Tmem263 (RGD1563325 protein) in Rattus norvegicus [B2RZ08]

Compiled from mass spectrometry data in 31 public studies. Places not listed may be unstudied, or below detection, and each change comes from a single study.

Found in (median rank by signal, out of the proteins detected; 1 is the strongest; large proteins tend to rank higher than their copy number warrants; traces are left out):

- submandibular gland: rank 690 of 4700 (1 study)
- bone marrow mesenchymal stromal cells: rank 1100 of 7300 (1 study)
- medial amygdala: rank 1300 of 4500 (1 study)
- prostate: rank 1200 of 3900 (1 study)
- cerebellum molecular layer: rank 1400 of 5100 (1 study)
- PC12 cells: rank 1200 of 3600 (1 study)
- primitive heart tube: rank 1800 of 7100 (1 study)
- cerebellar white matter: rank 1600 of 4900 (1 study)
- heart primordium: rank 2300 of 7200 (1 study)
- neurointermediate lobe of pituitary: rank 2200 of 7000 (1 study)
- nucleus accumbens: rank 2200 of 4600 (1 study)
- brain: rank 2500 of 5700 (2 studies, 1900 to 3100)
- astrocytes: rank 2000 of 3700 (1 study)
- INS-1E cells: rank 3400 of 10000 (1 study)
- right atrium: rank 2700 of 5700 (1 study)
- NR8383 cells: rank 2800 of 6000 (1 study)
- hippocampus: rank 2900 of 6400 (4 studies, 1400 to 3800)
- left atrium: rank 2800 of 5600 (1 study)
- liver: rank 2200 of 3400 (1 study)
- heart: rank 2400 of 4200 (2 studies, 1300 to 3600)
- RCS cells: rank 2300 of 3400 (1 study)
- cultured neuronal cells: rank 3200 of 6300 (1 study)
- thymus: rank 2600 of 3800 (1 study)
- trigeminal ganglion: rank 2900 of 4800 (1 study)
- cerebral cortex: rank 2700 of 3900 (1 study)
- right ventricle: rank 3200 of 5300 (1 study)
- medial prefrontal cortex: rank 3100 of 4500 (1 study)
- left ventricle: rank 3400 of 5400 (1 study)
- INS-1 cells: rank 3200 of 4600 (1 study)

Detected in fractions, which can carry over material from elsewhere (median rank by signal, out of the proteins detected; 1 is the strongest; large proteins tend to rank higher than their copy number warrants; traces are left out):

- INS-1E cells, cytoplasm: rank 1600 of 6800 (1 study)
- L6 myoblasts, membranes: rank 1600 of 6200 (1 study)
- INS-1E cells, membranes: rank 2700 of 9300 (1 study)

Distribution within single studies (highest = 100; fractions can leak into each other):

- fractions of INS-1E cells: cytoplasm 100, membranes 49, whole 43, nucleus 5

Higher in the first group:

- hearts of young Sprague-Dawley rats, males and females pooled | doxorubicin vs saline | 2.1× (n=6)
- liver of adult female Wistar rats | pregnancy (day 18 of gestation) vs non-pregnant | 1.8× (n=7)
- neonatal rat ventricular myocytes in culture | Tbx18 transduction vs GFP transduction | 1.4× (n=5)

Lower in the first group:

- membrane-enriched fraction of rat L6 myoblast cell line differentiated into myotubes | 3 days of differentiation vs undifferentiated myoblasts | 1.5× (n=3)
- membrane-enriched fraction of rat L6 myoblast cell line differentiated into myotubes | 7-day myotubes vs undifferentiated myoblasts | 1.9× (n=3)
- rat RCS chondrosarcoma cells | Torin1 vs untreated, wild type | 1.9× (n=4)
- rat RCS chondrosarcoma cells | Torin1 vs untreated, Fam134a knockout | 1.5× (n=4)
- rat RCS chondrosarcoma cells | Torin1 vs untreated, Fam134a/b/c triple knockout | 1.7× (n=4)

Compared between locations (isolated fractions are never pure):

- femoral bone tissue of rats | defect callus with scaffold vs contralateral bone, diabetic rats, 21 days | 2.4× higher (n=4)
- Rattus norvegicus INS-1E cells | cytoplasm vs total lysate | 1.8× higher (n=3)
- Rattus norvegicus INS-1E cells | nucleus vs total lysate | 6.3× lower (n=3)
- heart tissue of rats | left atrium vs left ventricle | 1.9× higher (n=3)